## LOC107950381 6-phosphogluconate dehydrogenase, decarboxylating, Gossypium hirsutum

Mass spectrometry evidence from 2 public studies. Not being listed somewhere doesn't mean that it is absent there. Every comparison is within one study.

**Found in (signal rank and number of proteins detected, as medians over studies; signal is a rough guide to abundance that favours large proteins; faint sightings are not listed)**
pollen, uninucleate microspore stage	no. 300 of 4400 (1 study)
pollen, binucleate microspore stage	no. 680 of 4500 (1 study)
pollen, tetrad stage	no. 730 of 4400 (1 study)
anther	no. 880 of 3100 (1 study)
pollen	no. 480 of 810 (1 study)
mature pollen	no. 1400 of 4400 (1 study)
leaf	no. 1300 of 3000 (1 study)